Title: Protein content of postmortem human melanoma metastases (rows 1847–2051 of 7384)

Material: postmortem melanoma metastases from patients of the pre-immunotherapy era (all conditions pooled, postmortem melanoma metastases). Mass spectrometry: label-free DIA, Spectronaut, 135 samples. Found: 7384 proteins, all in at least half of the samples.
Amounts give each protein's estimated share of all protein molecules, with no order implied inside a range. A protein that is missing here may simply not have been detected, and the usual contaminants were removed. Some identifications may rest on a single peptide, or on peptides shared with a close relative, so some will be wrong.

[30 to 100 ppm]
ABRACL
ACAD8
ADSS1
AGL
AKAP12
AKR1B10
ALDH1B1
AP2A1
APOOL
ARFGAP1
ARHGAP25
ARHGAP42
ATL2
ATP2B4
AVEN
BOP1
BROX
C5
CAD
CAMKK2
CASP1
CD2BP2
CD55
CD5L
CEP164
CERS2
CHMP1B
CISD1
CLNS1A
CLPP
CLSTN1
CNIH4
CNPY4
COX7B
CRK
CRKL
CRYL1
CSPG4
CTBS
CYBA
DCAF13
DCTN1
DDAH1
DERL1
EBP
EEA1
EHBP1
EIF1
EMC1
EPB42
FAHD1
FARSB
FERMT3
FKBP10
FMR1
FUBP3
FXR2
GAR1
GBF1
GCSH
GFPT1
GLB1
GLB1L2
GLG1
GMFB
GNA11
GOLGA7
GOLPH3L
GORASP2
GOT1
GPX3
GULP1
H1-3
HK2
HLA-DQA2
HLA-DRB1
HS1BP3
HSDL2
HTATIP2
ICAM1
IGLV7-46
ITGA1
ITGAV
ITGB5
IVD
KIAA1755
LAMTOR1
LIMA1
LSM4
LUC7L2
LYPLAL1
MACROD1
MRPL40
MRPL58
MSRB2
MTA2
MTCL1
MTX2
MYADM
NAA50
NCKAP1
NDUFA2
NDUFB4
NDUFB5
NDUFS1
NEDD8
NUDT3
NUP205
OXSR1
PAK1
PBK
PCK2
PCNP
PCYT2
PDCD10
PDIA5
PDLIM1
PFAS
PIN1
PLRG1
PNPT1
POLR2C
PPA2
PPIE
PPIH
PPM1G
PPP1R12B
PPP1R7
PPP4R3B
PPP5C
PPP6C
PPT1
PRPF8
PRRC2A
PRXL2A
PSME3
PTPRA
PTRHD1
PURA
PYCARD
RAB18
RAB33B
RAP1A
RBBP9
RBM3
RBM4
RHOG
RNASE1
RNASEH2A
RNMT
RPA3
RRAS
SAMM50
SAP30
SARNP
SART3
SCAMP3
SCRIB
SEC24C
SERPINB8
SF1
SH3GL1
SLC16A1
SLC25A18
SLC25A22
SLC35A4
SLC35B2
SLC39A7
SLC7A5
SMAP
SMARCC2
SP140L
SREK1
SRP72
SRRM2
STAT5A
STX12
SUGT1
SULT1A1
SUMO3
SURF6
SYNGR1
TAF15
TAX1BP3
TM9SF4
TMED5
TMEM126A
TMX3
TOM1
TOP2B
TPMT
TPR
TRAPPC8
TSFM
TSPAN10
TST
TWF2
U2SURP
UBA3
UBQLN2
UNC5B
VPS4B
VPS51
WDFY1
XIRP2